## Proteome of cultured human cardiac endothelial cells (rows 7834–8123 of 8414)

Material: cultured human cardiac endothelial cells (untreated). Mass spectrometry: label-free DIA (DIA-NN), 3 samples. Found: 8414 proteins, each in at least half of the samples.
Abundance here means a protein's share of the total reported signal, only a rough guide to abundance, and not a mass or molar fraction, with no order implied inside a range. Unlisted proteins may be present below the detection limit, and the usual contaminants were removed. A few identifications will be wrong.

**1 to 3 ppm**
ABCA2 ATP-binding cassette sub-family A member 2
ACVR1B Activin receptor type-1B
ADAT1 tRNA-specific adenosine deaminase 1
ADCK1 AarF domain-containing protein kinase 1
ADCY3 Adenylate cyclase type 3
ADCY9 Adenylate cyclase type 9
AEBP1 Adipocyte enhancer-binding protein 1
AGAP1 Arf-GAP with GTPase, ANK repeat and PH domain-containing protein 1
AGGF1 Angiogenic factor with G patch and FHA domains 1
AJUBA LIM domain-containing protein ajuba
ALDH8A1 2-aminomuconic semialdehyde dehydrogenase
AMD1 S-adenosylmethionine decarboxylase proenzyme
ANO8 Anoctamin-8
APC Adenomatous polyposis coli protein
APLF Aprataxin and PNK-like factor
AREL1 Apoptosis-resistant E3 ubiquitin protein ligase 1
ARG2 Arginase-2, mitochondrial
ARHGAP45 Rho GTPase-activating protein 45
ARMC7 Armadillo repeat-containing protein 7
ATG4C Cysteine protease ATG4C
ATP11B Phospholipid-transporting ATPase IF
ATP2A3 Sarcoplasmic/endoplasmic reticulum calcium ATPase 3
AZI2 5-azacytidine-induced protein 2
B3GALNT1 UDP-GalNAc:beta-1,3-N-acetylgalactosaminyltransferase 1
BACH1 Transcription regulator protein BACH1
BARGIN/SH3BP1 Bargin
BICRA BRD4-interacting chromatin-remodeling complex-associated protein
BLTP1 Bridge-like lipid transfer protein family member 1
BLTP3B Bridge-like lipid transfer protein family member 3B
BRMS1 Breast cancer metastasis-suppressor 1
BRMS1L Breast cancer metastasis-suppressor 1-like protein
BRWD1 Bromodomain and WD repeat-containing protein 1
C4orf33 UPF0462 protein C4orf33
CACHD1 VWFA and cache domain-containing protein 1
CCDC28A Coiled-coil domain-containing protein 28A
CCDC82 Coiled-coil domain-containing protein 82
CCNB1 G2/mitotic-specific cyclin-B1
CCP110 Centriolar coiled-coil protein of 110 kDa
CD302 CD302 antigen
CDC20 Cell division cycle protein 20 homolog
CEBPD CCAAT/enhancer-binding protein delta
CENPI Centromere protein I
CEP120 Centrosomal protein of 120 kDa
CEP164 Centrosomal protein of 164 kDa
CEP350 Centrosome-associated protein 350
CEP78 Centrosomal protein of 78 kDa
CFAP157 Cilia- and flagella-associated protein 157
CHAF1A Chromatin assembly factor 1 subunit A
CHD9 Chromodomain-helicase-DNA-binding protein 9
CHTF18 Chromosome transmission fidelity protein 18 homolog
CKAP2 Cytoskeleton-associated protein 2
CLSTN3 Calsyntenin-3
CNNM4 Metal transporter CNNM4
CNTROB Centrobin
CPEB2 Cytoplasmic polyadenylation element-binding protein 2
CPEB4 Cytoplasmic polyadenylation element-binding protein 4
CRACR2B EF-hand calcium-binding domain-containing protein 4A
CRCP DNA-directed RNA polymerase III subunit RPC9
DDHD1 Phospholipase DDHD1
DENND5B DENN domain-containing protein 5B
DHX58 ATP-dependent RNA helicase DHX58
DIP2C Disco-interacting protein 2 homolog C
DIS3L DIS3-like exonuclease 1
DMAC1 Distal membrane-arm assembly complex protein 1
DNAJC15 DnaJ homolog subfamily C member 15
DSE Dermatan-sulfate epimerase
DYNC2LI1 Cytoplasmic dynein 2 light intermediate chain 1
EEF1AKMT4 EEF1A lysine methyltransferase 4
EEF2KMT Protein-lysine N-methyltransferase EEF2KMT
ELK1 ETS domain-containing protein Elk-1
EMILIN2 EMILIN-2
ENPP1 Ectonucleotide pyrophosphatase/phosphodiesterase family member 1
ENTPD4 Ectonucleoside triphosphate diphosphohydrolase 4
ERN1 Serine/threonine-protein kinase/endoribonuclease IRE1
ERRFI1 ERBB receptor feedback inhibitor 1
ESRRA Steroid hormone receptor ERR1
EXOC3L2 Exocyst complex component 3-like protein 2
FAM117B Protein FAM117B
FAM151B Protein FAM151B
FAM171B Protein FAM171B
FAM193A Protein FAM193A
FAM83D Protein FAM83D
FBLN7 Fibulin-7
FKBPL FK506-binding protein-like
FMNL1 Formin-like protein 1
FOXC2 Forkhead box protein C2
FOXP4 Forkhead box protein P4
FZD8 Frizzled-8
GATAD1 GATA zinc finger domain-containing protein 1
GBP7/GBP4 Guanylate-binding protein 7
GCHFR GTP cyclohydrolase 1 feedback regulatory protein
GLB1L Beta-galactosidase-1-like protein
GLCCI1 Glucocorticoid-induced transcript 1 protein
GLDC Glycine dehydrogenase (decarboxylating), mitochondrial
GLYCTK Glycerate kinase
GON4L/YY1AP1 GON-4-like protein
GPBP1L1 Vasculin-like protein 1
GPRIN3 G protein-regulated inducer of neurite outgrowth 3
GPT2 Alanine aminotransferase 2
GTPBP2 GTP-binding protein 2
HACE1 E3 ubiquitin-protein ligase HACE1
HDAC10 Polyamine deacetylase HDAC10
HELLS Lymphoid-specific helicase
HEXD Hexosaminidase D
HMGN4 High mobility group nucleosome-binding domain-containing protein 4
HSD17B14 L-fucose dehydrogenase
HVCN1 Voltage-gated hydrogen channel 1
IFT80 Intraflagellar transport protein 80 homolog
IKBKE Inhibitor of nuclear factor kappa-B kinase subunit epsilon
IL10RB Interleukin-10 receptor subunit beta
IL1RAP Interleukin-1 receptor accessory protein
ING1 Inhibitor of growth protein 1
ING3 Inhibitor of growth protein 3
IRF6 Interferon regulatory factor 6
ITGA4 Integrin alpha-4
ITPRIPL2 Inositol 1,4,5-trisphosphate receptor-interacting protein-like 2
KAT14 Cysteine-rich protein 2-binding protein
KAT5 Histone acetyltransferase KAT5
KATNBL1 KATNB1-like protein 1
KBTBD11 Kelch repeat and BTB domain-containing protein 11
KCTD20 BTB/POZ domain-containing protein KCTD20
KCTD3 BTB/POZ domain-containing protein KCTD3
KIF20A Kinesin-like protein KIF20A
KIF22 Kinesin-like protein KIF22
KIF7 Kinesin-like protein KIF7
KIFC3 Kinesin-like protein KIFC3
KLF13 Krueppel-like factor 13
KLF6 Krueppel-like factor 6
KLHDC2 Kelch domain-containing protein 2
LARP6 La-related protein 6
LEPR Leptin receptor
LIFR Leukemia inhibitory factor receptor
LIN37 Protein lin-37 homolog
LIPE Hormone-sensitive lipase
LNX2 Ligand of Numb protein X 2
LRIG2 Leucine-rich repeats and immunoglobulin-like domains protein 2
LRP6 Low-density lipoprotein receptor-related protein 6
LRR1 Leucine-rich repeat protein 1
LRRC8B Volume-regulated anion channel subunit LRRC8B
LTO1 Protein LTO1 homolog
LY96 Lymphocyte antigen 96
LYST Lysosomal-trafficking regulator
MAGED4 Melanoma-associated antigen D4
MAML1 Mastermind-like protein 1
MAPK8IP3 C-Jun-amino-terminal kinase-interacting protein 3
MARK1 Serine/threonine-protein kinase MARK1
MARK4 MAP/microtubule affinity-regulating kinase 4
MAZ Myc-associated zinc finger protein
MED26 Mediator of RNA polymerase II transcription subunit 26
MEIS1/MEIS2 Homeobox protein Meis1
MFHAS1 Malignant fibrous histiocytoma-amplified sequence 1
MPPE1 Metallophosphoesterase 1
MRM2 rRNA methyltransferase 2, mitochondrial
MTNAP1 Mitochondrial nucleoid-associated protein 1
N4BP2L2 NEDD4-binding protein 2-like 2
NAF1 H/ACA ribonucleoprotein complex non-core subunit NAF1
NCAPG2 Condensin-2 complex subunit G2
NCOA2 Nuclear receptor coactivator 2
NDFIP2 NEDD4 family-interacting protein 2
NDST2 Bifunctional heparan sulfate N-deacetylase/N-sulfotransferase 2
NFIA Nuclear factor 1 A-type
NIN Ninein
NLGN2 Neuroligin-2
NOTCH3 Neurogenic locus notch homolog protein 3
NPR1 Atrial natriuretic peptide receptor 1
NR2F6 Nuclear receptor subfamily 2 group F member 6
NRSN2 Neurensin-2
NTAQ1 Protein N-terminal glutamine amidohydrolase
NTHL1 Endonuclease III-like protein 1
NUDT12 NAD-capped RNA hydrolase NUDT12
NUF2 Kinetochore protein Nuf2
OBSL1 Obscurin-like protein 1
OFD1 Centriole and centriolar satellite protein OFD1
OGFOD2 2-oxoglutarate and iron-dependent oxygenase domain-containing protein 2
OMA1 Metalloendopeptidase OMA1, mitochondrial
OPLAH 5-oxoprolinase
OSMR Oncostatin-M-specific receptor subunit beta
OTUD5 OTU domain-containing protein 5
PANK3 Pantothenate kinase 3
PAOX Peroxisomal N(1)-acetyl-spermine/spermidine oxidase
PASK PAS domain-containing serine/threonine-protein kinase
PCDH7 Protocadherin-7
PCDHGA4 Protocadherin gamma-A4
PCGF2 Polycomb group RING finger protein 2
PCGF6 Polycomb group RING finger protein 6
PDE10A cAMP and cAMP-inhibited cGMP 3',5'-cyclic phosphodiesterase 10A
PELI1 E3 ubiquitin-protein ligase pellino homolog 1
PER1 Period circadian protein homolog 1
PGK2 Phosphoglycerate kinase 2
PHF12 PHD finger protein 12
PIEZO2 Piezo-type mechanosensitive ion channel component 2
PITPNM3 Membrane-associated phosphatidylinositol transfer protein 3
PKP2 Plakophilin-2
PLA2R1 Secretory phospholipase A2 receptor
PLEKHB2 Pleckstrin homology domain-containing family B member 2
PLEKHJ1 Pleckstrin homology domain-containing family J member 1
PLTP Phospholipid transfer protein
PM20D2 Xaa-Arg dipeptidase
PMM1 Phosphomannomutase 1
POLE DNA polymerase epsilon catalytic subunit A
PPFIBP2 Liprin-beta-2
PPIP5K1 Inositol hexakisphosphate and diphosphoinositol-pentakisphosphate kinase 1
PRG4 Proteoglycan 4
PROSER3 Proline and serine-rich protein 3
PTOV1 Prostate tumor-overexpressed gene 1 protein
PTPRS Receptor-type tyrosine-protein phosphatase S
PTS 6-pyruvoyl tetrahydrobiopterin synthase
QSER1 Glutamine and serine-rich protein 1
R3HDM2 R3H domain-containing protein 2
RACGAP1 Rac GTPase-activating protein 1
RASA2 Ras GTPase-activating protein 2
RASGRP3 Ras guanyl-releasing protein 3
RBFA Putative ribosome-binding factor A, mitochondrial
RCBTB2 RCC1 and BTB domain-containing protein 2
REPS2 RalBP1-associated Eps domain-containing protein 2
REST RE1-silencing transcription factor
REX1BD Required for excision 1-B domain-containing protein
RFTN2 Raftlin-2
RFXAP Regulatory factor X-associated protein
RINL Ras and Rab interactor-like protein
RNF115 E3 ubiquitin-protein ligase RNF115
RNF141 RING finger protein 141
RNF216 E3 ubiquitin-protein ligase RNF216
RNPEPL1 Aminopeptidase RNPEPL1
RUSC1 AP-4 complex accessory subunit RUSC1
RWDD2B RWD domain-containing protein 2B
SCAPER S phase cyclin A-associated protein in the endoplasmic reticulum
SECISBP2 Selenocysteine insertion sequence-binding protein 2
SENP7 Sentrin-specific protease 7
SERGEF Secretion-regulating guanine nucleotide exchange factor
SHCBP1 SHC SH2 domain-binding protein 1
SIPA1L2 Signal-induced proliferation-associated 1-like protein 2
SLC25A26 Mitochondrial S-adenosylmethionine carrier protein
SLC25A44 Solute carrier family 25 member 44
SLC38A5 Sodium-coupled neutral amino acid transporter 5
SMOC1 SPARC-related modular calcium-binding protein 1
SMUG1 Single-strand selective monofunctional uracil DNA glycosylase
SMYD2 N-lysine methyltransferase SMYD2
SMYD4 Protein-lysine N-methyltransferase SMYD4
SPAG5 Sperm-associated antigen 5
SPICE1 Spindle and centriole-associated protein 1
SPOP Speckle-type POZ protein
ST3GAL4 CMP-N-acetylneuraminate-beta-galactosamide-alpha-2,3-sialyltransferase 4
STAB2 Stabilin-2
STAP2 Signal-transducing adaptor protein 2
SYDE1 Rho GTPase-activating protein SYDE1
TAF5L TAF5-like RNA polymerase II p300/CBP-associated factor-associated factor 65 kDa subunit 5L
TBC1D25 TBC1 domain family member 25
TBC1D30 TBC1 domain family member 30
TCIM Transcriptional and immune response regulator
TGFBR3 Transforming growth factor beta receptor type 3
TINF2 TERF1-interacting nuclear factor 2
TLE2 Transducin-like enhancer protein 2
TLR3 Toll-like receptor 3
TMEM131L Transmembrane protein 131-like
TMEM38B Trimeric intracellular cation channel type B
TNIP2 TNFAIP3-interacting protein 2
TPPP3 Tubulin polymerization-promoting protein family member 3
TPRN Taperin
TRIM37 E3 ubiquitin-protein ligase TRIM37
TRIM68 E3 ubiquitin-protein ligase TRIM68
TRMT2B tRNA (uracil-5-)-methyltransferase homolog B
TRUB2 Pseudouridylate synthase TRUB2, mitochondrial
TTC39C Tetratricopeptide repeat protein 39C
TTK Dual specificity protein kinase TTK
TWNK Twinkle mtDNA helicase
TYSND1 Peroxisomal leader peptide-processing protease
UNC5B Netrin receptor UNC5B
UQCC3 Ubiquinol-cytochrome-c reductase complex assembly factor 3
USP31 Ubiquitin carboxyl-terminal hydrolase 31
USP42 Ubiquitin carboxyl-terminal hydrolase 42
VAV3 Guanine nucleotide exchange factor VAV3
WDSUB1 WD repeat, SAM and U-box domain-containing protein 1
WRN Bifunctional 3'-5' exonuclease/ATP-dependent helicase WRN
WWOX WW domain-containing oxidoreductase
YAE1 Protein YAE1 homolog
ZBTB1 Zinc finger and BTB domain-containing protein 1
ZBTB11 Zinc finger and BTB domain-containing protein 11
ZBTB40 Zinc finger and BTB domain-containing protein 40
ZCCHC24 Zinc finger CCHC domain-containing protein 24
ZDHHC17 Palmitoyltransferase ZDHHC17
ZDHHC2 Palmitoyltransferase ZDHHC2
ZKSCAN8 Zinc finger protein with KRAB and SCAN domains 8
ZMYM1 Zinc finger MYM-type protein 1
ZNF358 Zinc finger protein 358
ZNF608 Zinc finger protein 608
ZNF627 Zinc finger protein 627
ZNF792 Zinc finger protein 792
ZWINT Outer kinetochore KNL1 complex subunit ZWINT
ZZZ3 ZZ-type zinc finger-containing protein 3